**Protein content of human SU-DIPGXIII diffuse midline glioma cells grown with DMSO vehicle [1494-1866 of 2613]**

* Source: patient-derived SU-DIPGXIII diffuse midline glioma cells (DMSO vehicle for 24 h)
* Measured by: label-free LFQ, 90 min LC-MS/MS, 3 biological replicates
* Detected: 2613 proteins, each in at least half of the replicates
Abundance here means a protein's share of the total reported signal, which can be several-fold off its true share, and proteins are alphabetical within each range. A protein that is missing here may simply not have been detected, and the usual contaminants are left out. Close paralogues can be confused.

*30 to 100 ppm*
* AASS
* ABCB7
* ABLIM1
* ACIN1
* ACO1
* ACOT1
* ACOT9
* ACP1
* ACSL4
* ACSS2
* ACTR1B
* ADD1
* ADNP
* AGL
* AGPS
* ALDH6A1
* ALG5
* AMPD2
* AP3D1
* APEH
* APLP2
* ARFGAP3
* ARID1A
* ARL6IP5
* ARL8A
* ARMC1
* ASMTL
* ASNS
* ASPH
* ATG5
* ATP13A1
* ATP2B1
* ATP6AP2
* BAZ1A
* BAZ1B
* BCKDHB
* BIN1
* BRCC3
* BRIX1
* BTAF1
* CARM1
* CASK
* CCDC22
* CCNB1
* CDH2
* CDK11B/CDK11A
* CELF1
* CENPF
* CEP55
* CETN2
* CFAP20
* CHAMP1
* CHCHD3
* CHD1L
* CHERP
* CIAO2B
* CIP2A
* CIRBP
* CLASP1
* CLUH
* CNN2
* COA7
* COPS5
* COX20
* CRTAP
* CSK
* CTBP1
* CTR9
* CTSB
* CYP51A1
* DCLK2
* DDX18
* DDX19B
* DDX20
* DDX41
* DENR
* DFFA
* DHCR24
* DHPS
* DHRS1
* DHX30
* DHX38
* DIAPH1
* DIS3
* DNAJC3
* DNPH1
* DOCK7
* DOHH
* DPY30
* EIF1B
* EIF2AK2
* EIF2B2
* EIF2B5
* ELOB
* EMD
* EPB41L3
* EPHA3
* EPN1
* ERAP1
* ERLIN2
* EXOSC10
* FABP3
* FAF1
* FAHD1
* FAM98B
* FERMT2
* FLII
* FLOT2
* FUNDC2
* FXR2
* GBF1
* GCSH
* GID8
* GINS2
* GINS4
* GIT1
* GLG1
* GNE
* GNL1
* GNL2
* GNL3
* GNPDA1
* GOSR1
* GPD1L
* GPHN
* GPT2
* GSTM1/GSTM5
* GSTM2
* GSTT2B/GSTT2
* GTF2E2
* GTF2F2
* GTF3C1
* GTF3C4
* GTPBP6
* HDDC2
* HINT2
* HMGN2
* HSD17B12
* HSDL2
* HSPA4L
* HTATSF1
* IDH3A
* IDH3B
* IFI16
* IGBP1
* IGF2BP2
* ILKAP
* ISOC1
* ISOC2
* ITM2C
* JUP
* KDM1A
* KGD4
* KIF5C
* KLC4
* KPNA1
* L3HYPDH
* LAMTOR1
* LANCL1
* LIG1
* LMCD1
* LPCAT1
* LRRC40
* LRRFIP1
* LTV1
* LYPLA2
* LZIC
* M6PR
* MAB21L1
* MAGED2
* MAPK14
* MAPKAPK2
* MDC1
* MDN1
* ME1
* MESD
* METTL13
* MFF
* MGME1
* MIA3
* MICAL1
* MIX23
* MLLT11
* MPC2
* MRPL13
* MRPL45
* MRPL46
* MRPL48
* MRPL49
* MRPL53
* MRPS17
* MRPS22
* MRPS27
* MRPS35
* MSH6
* MT-ATP8
* MTR
* MTX2
* MVK
* MYBBP1A
* MYO1B
* MYO6
* NCBP1
* NDUFB10
* NDUFB9
* NMT1
* NOL3
* NOMO1
* NOP58
* NOVA1
* NQO1
* NT5DC1
* NTMT1
* NUBP1
* NUCB1
* NUCB2
* NUDCD2
* NUP160
* NUP50
* NUP93
* NXN
* OCIAD2
* ODR4
* OGFOD1
* PALLD
* PAM16
* PAWR
* PAXBP1
* PBDC1
* PBX1
* PBXIP1
* PCYT1A
* PDIA2
* PDK3
* PEPD
* PGM2
* PHF10
* PIGS
* PLCG1
* PLXNB2
* PM20D2
* POLD1
* POLDIP2
* POLDIP3
* POLR2A
* POLR2B
* POLR2C
* POLR2D
* POLR2L
* PPIH
* PPP1CC
* PPP1R12A
* PPP1R7
* PPP1R8
* PPP4C
* PPP6C
* PQBP1
* PRPF4
* PRTFDC1
* PSMA1
* PSMA4
* PSMB1
* PTCD3
* PTPA
* PTPRZ1
* PTRH2
* PTRHD1
* PUM1
* PUS7
* QTRT1
* RAB10
* RAB5C
* RAE1
* RBM10
* RBM15
* RBM17
* RBM27
* RBM39
* RFC5
* RIF1
* RNASEH2A
* RNF40
* RNPEP
* ROCK2
* RPS6KA3
* RRM2
* RSL1D1
* RWDD1
* SAFB
* SAMM50
* SARS2
* SCAF8
* SDHB
* SEC23B
* SELENOH
* SF3B6
* SH3KBP1
* SKIC3
* SLC1A3
* SLC25A1
* SLC39A7
* SLFN11
* SLTM
* SMAP1
* SMN1
* SNRPB2
* SNRPF
* SNX12
* SOAT1
* SORD
* SOX2
* SPAG9
* SPART
* SPATS2L
* SPTBN2
* SQSTM1
* SRP54
* SSBP3/SSBP2
* STAMBP
* STK39
* STK4
* STRBP
* SUPT16H
* TAP1
* TAP2
* TBC1D15
* TBCC
* TBRG4
* TERF2IP
* THUMPD1
* THYN1
* TIA1
* TIMM50
* TJP1
* TJP2
* TK1
* TM9SF3
* TM9SF4
* TMA7
* TMCO1
* TMOD3
* TOP1
* TSR1
* TST
* TUBG1/TUBG2
* TUBGCP2
* UBA3
* UBA5
* UBE2G2
* UBE2K
* UBE2M
* UBE4B
* UBXN4
* UBXN7
* UCHL3
* UCHL5
* UFD1
* UGP2
* UQCRQ
* USP9X
* VPS26A
* VRK1
* WASF1
* WDR12
* XPO7
* YKT6
* YTHDF1
* ZFPL1
* ZFR
* ZNF598
* ZNF629
* ZRANB2
* ZW10